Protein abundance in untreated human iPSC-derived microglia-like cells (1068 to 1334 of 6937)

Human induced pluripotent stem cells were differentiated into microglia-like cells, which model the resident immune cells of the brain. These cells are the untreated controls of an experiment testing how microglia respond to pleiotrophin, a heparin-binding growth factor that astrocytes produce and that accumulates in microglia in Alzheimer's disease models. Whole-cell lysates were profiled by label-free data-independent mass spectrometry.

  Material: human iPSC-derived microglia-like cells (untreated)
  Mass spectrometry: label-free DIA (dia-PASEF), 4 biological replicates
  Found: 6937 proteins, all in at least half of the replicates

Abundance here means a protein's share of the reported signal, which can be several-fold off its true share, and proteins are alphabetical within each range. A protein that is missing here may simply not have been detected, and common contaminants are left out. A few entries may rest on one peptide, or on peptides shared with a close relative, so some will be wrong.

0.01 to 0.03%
ABCC4 [O15439]; ABHD12 [Q8N2K0]; ACAD9 [Q9H845]; ACIN1 [Q9UKV3]; ACP3 [P15309]; ACSL1 [P33121]; ACSL3 [O95573]; ACTL6A [O96019]; ACTR1A [P61163]; ACTR1B [P42025]; ADA [P00813]; ADAR [P55265]; ADISSP [Q9GZN8]; ADPGK [Q9BRR6]; AFG3L2 [Q9Y4W6]; AGK [Q53H12]; AIMP2 [Q13155]; AK1 [P00568]; AK3 [Q9UIJ7]; ALDH16A1 [Q8IZ83]; ALDH1B1 [P30837]; ALDH6A1 [Q02252]; ANKFY1 [Q9P2R3]; AP1M1 [Q9BXS5].
AP2S1 [P53680]; AP3B1 [O00203]; AP3D1 [O14617]; AP3M1 [Q9Y2T2]; APCS [P02743]; ARFIP1 [P53367]; ARHGAP17 [Q68EM7]; ARHGAP18 [Q8N392]; ARHGAP30 [Q7Z6I6]; ARHGEF1 [Q92888]; ARHGEF2 [Q92974]; ARR3 [P36575]; ATP5PD [O75947]; BACC1 [Q8IXM2]; BROX [Q5VW32]; BZW1 [Q7L1Q6]; BZW2 [Q9Y6E2]; C3 [P01024]; CAMK1 [Q14012]; CAMK2D [Q13557]; CBX3 [Q13185]; CELF2 [O95319]; CISD2 [Q8N5K1]; CLPB [Q9H078].
CNP [P09543]; CPSF6 [Q16630]; CSRP1 [P21291]; CTBP1 [Q13363]; DAPK1 [P53355]; DARS2 [Q6PI48]; DBI [P07108]; DCTN1 [Q14203]; DDT [P30046]; DDX1 [Q92499]; DDX19A [Q9NUU7]; DGKA [P23743]; DLAT [P10515]; DNAJA3 [Q96EY1]; DNPEP [Q9ULA0]; DSTN [P60981]; DUSP3 [P51452]; DYNC1LI1 [Q9Y6G9]; DYNLL1 [P63167]; EIF2S2 [P20042]; EIF3D [O15371]; EIF3L [Q9Y262]; EIF3M [Q7L2H7]; EIF4B [P23588].
EIF4G1 [Q04637]; ENOPH1 [Q9UHY7]; ERAP1 [Q9NZ08]; ESYT1 [Q9BSJ8]; EWSR1 [Q01844]; EXOC5 [O00471]; FAM162A [Q96A26]; FARSB [Q9NSD9]; FEN1 [P39748]; FLII [Q13045]; G3BP1 [Q13283]; GALK1 [P51570]; GARS1 [P41250]; GART [P22102]; GIMAP1 [Q8WWP7]; GIT2 [Q14161]; GLRX3 [O76003]; GLUL [P15104]; GPD2 [P43304]; GPX3 [P22352]; GRK2 [P25098]; GSDME [O60443]; GSPT1 [P15170]; GSS [P48637].
GSTM3 [P21266]; HARS1 [P12081]; HEBP1 [Q9NRV9]; HIBADH [P31937]; HMGA1 [P17096]; HMGCL [P35914]; HMOX1 [P09601]; HSDL2 [Q6YN16]; HSPA4L [O95757]; ICAM1 [P05362]; IER3IP1 [Q9Y5U9]; IL16 [Q14005]; IMPA1 [P29218]; IPO5 [O00410]; IPO7 [O95373]; IQGAP2 [Q13576]; IST1 [P53990]; ITGA4 [P13612]; KCNAB2 [Q13303]; KRR1 [Q13601]; LBR [Q14739]; LCP2 [Q13094]; LGALS3 [P17931]; LRP1 [Q07954].
LSM6 [P62312]; LUC7L [Q9NQ29]; LUC7L2 [Q9Y383]; M6PR [P20645]; MAP1S [Q66K74]; MAP2K1 [Q02750]; MBNL1 [Q9NR56]; MCCC1 [Q96RQ3]; MESD [Q14696]; MRPL39 [Q9NYK5]; MRPS34 [P82930]; MT-ATP8 [P03928]; NACA2 [Q9H009]; NAMPT [P43490]; NDUFA12 [Q9UI09]; NDUFA2 [O43678]; NDUFA6 [P56556]; NDUFB3 [O43676]; NDUFB7 [P17568]; NDUFB9 [Q9Y6M9]; NDUFC2 [O95298]; NDUFS5 [O43920]; NECAP2 [Q9NVZ3]; NEU1 [Q99519].
NHERF1 [O14745]; NME3 [Q13232]; NOP56 [O00567]; NRAS [P01111]; NSDHL [Q15738]; NUDC [Q9Y266]; NUP93 [Q8N1F7]; P2RY12 [Q9H244]; PABPC1L [Q4VXU2]; PBXIP1 [Q96AQ6]; PCCA [P05165]; PCCB [P05166]; PCNA [P12004]; PDCD4 [Q53EL6]; PDLIM5 [Q96HC4]; PEX11B [O96011]; PFKFB1 [P16118]; PGLS [O95336]; PIGR [P01833]; PITPNB [P48739]; PLCG2 [P16885]; PLEK [P08567]; PLP2 [Q04941]; PLPBP [O94903].
PMPCA [Q10713]; PMVK [Q15126]; POR [P16435]; PPP1CB [P62140]; PPP2CB [P62714]; PPP3CB [P16298]; PREP [P48147]; PRKAR1A [P10644]; PRMT1 [Q99873]; PRMT5 [O14744]; PSMA2 [P25787]; PSMB3 [P49720]; PSMB6 [P28072]; PSMB8 [P28062]; PSMD4 [P55036]; PSMD5 [Q16401]; PSPC1 [Q8WXF1]; PTGES2 [Q9H7Z7]; QDPR [P09417]; RAB10 [P61026]; RAB18 [Q9NP72]; RAB1A [P62820]; RAB5A [P20339]; RAB5B [P61020].
RAB8A [P61006]; RAC2 [P15153]; RAP2B [P61225]; RBBP4 [Q09028]; RBM39 [Q14498]; RCC1 [P18754]; RNPEPL1 [Q9HAU8]; RNPS1 [Q15287]; RPA2 [P15927]; RPL35A [P18077]; RPLP2 [P05387]; RPS15 [P62841]; RPS26 [P62854]; RPS27 [P42677]; RRAGA [Q7L523]; RRAGB [Q5VZM2]; RTN1 [Q16799]; RTN3 [O95197]; SAR1B [Q9Y6B6]; SART3 [Q15020]; SASH3 [O75995]; SCCPDH [Q8NBX0]; SCRN1 [Q12765]; SEC13 [P55735].
SEC61A1 [P61619]; SEPTIN11 [Q9NVA2]; SERPINB8 [P50452]; SGPL1 [O95470]; SH3KBP1 [Q96B97]; SLC35A4 [L0R6Q1]; SNCA [P37840]; SNRPF [P62306]; SNX1 [Q13596]; SOD1 [P00441]; SPARC [P09486]; SPNS1 [Q9H2V7]; SPRYD4 [Q8WW59]; SRRT [Q9BXP5]; SRSF9 [Q13242]; SSR1 [P43307]; SSRP1 [Q08945]; STOML2 [Q9UJZ1]; SWAP70 [Q9UH65]; SYK [P43405]; SYNGR2 [O43760]; TAOK3 [Q9H2K8]; TECR [Q9NZ01]; TIGAR [Q9NQ88].
TM9SF4 [Q92544]; TMED7 [Q9Y3B3]; TMX3 [Q96JJ7]; TNPO1 [Q92973]; TOLLIP [Q9H0E2]; TOMM70 [O94826]; TRA2B [P62995]; TRAP1 [Q12931]; TRAPPC3 [O43617]; TUBA3C/TUBA3D [P0DPH7]; TXNDC12 [O95881]; TXNRD1 [Q16881]; UBA6 [A0AVT1]; UGDH [O60701]; UPF1 [Q92900]; UQCRQ [O14949]; USP14 [P54578]; USP7 [Q93009]; USP9X [Q93008]; VAMP2 [P63027]; VAMP8 [Q9BV40]; VKORC1 [Q9BQB6]; VPS16 [Q9H269]; VPS26B [Q4G0F5].
VTA1 [Q9NP79]; WASF2 [Q9Y6W5]; ZYX [Q15942].